== EMIHUDRAFT_426881 (UTP--glucose-1-phosphate uridylyltransferase), Emiliania huxleyi ==

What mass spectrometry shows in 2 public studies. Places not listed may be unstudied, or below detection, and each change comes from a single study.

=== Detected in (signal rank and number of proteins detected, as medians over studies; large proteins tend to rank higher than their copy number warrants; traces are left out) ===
• cultured cells; #650 of 2300 (2 studies, 290 to 1000)

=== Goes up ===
• Emiliania huxleyi cultures; 100 nM HHQ vs DMSO control: 1.9x (n=4)
• axenic Emiliania huxleyi CCMP2090 cultures; 100 ng/ml HHQ vs DMSO vehicle control: 1.9x (n=4)